# OsJ_32493 (PH domain-containing protein), Oryza sativa

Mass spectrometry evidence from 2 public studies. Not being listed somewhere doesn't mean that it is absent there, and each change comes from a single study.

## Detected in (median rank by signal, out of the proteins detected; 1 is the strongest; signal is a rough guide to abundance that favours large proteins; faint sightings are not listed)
seed  rank 1200 of 6000 (1 study)
leaf  rank 2900 of 7700 (2 studies, 2600 to 3100)

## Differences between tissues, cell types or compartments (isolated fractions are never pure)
seed vs leaf [Oryza sativa]: 3.2-fold higher (n=3)